Protein changes between the 4-cell and 8-cell stages of mouse embryos

Four-cell and 8-cell embryos from C57BL/6J females mated with PWK/PhJ males were collected in vivo, freed of the zona pellucida and compared by label-free mass spectrometry. Both stages follow zygotic genome activation, but the protein content of early embryos is dominated by long-lived proteins stockpiled in the oocyte, so changes over one cleavage division tend to be modest.

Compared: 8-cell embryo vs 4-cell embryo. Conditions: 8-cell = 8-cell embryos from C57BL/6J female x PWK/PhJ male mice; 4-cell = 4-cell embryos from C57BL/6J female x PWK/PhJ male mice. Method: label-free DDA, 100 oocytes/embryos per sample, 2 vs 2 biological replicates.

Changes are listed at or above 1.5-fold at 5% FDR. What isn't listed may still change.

Of 1262 proteins compared, 3 were higher and 1 lower in “8-cell” than in “4-cell”.

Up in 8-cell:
gene name,protein,fold change,consistent replicates
Gpd1l,Glycerol-3-phosphate dehydrogenase 1-like protein,15x,2/2
Pdxk,Pyridoxal kinase,10x,2/2
Impdh2,Inosine-5'-monophosphate dehydrogenase 2,4.7x,2/2

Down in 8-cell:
gene,protein name,fold change,consistent replicates
Calr,Calreticulin,6x,2/2

The proteins that rise include pyridoxal kinase, which makes the active form of vitamin B6, and IMP dehydrogenase 2, the rate-limiting enzyme of guanine nucleotide synthesis, alongside the glycerol-3-phosphate dehydrogenase-like protein GPD1L. Calreticulin, an ER calcium-binding chaperone, falls.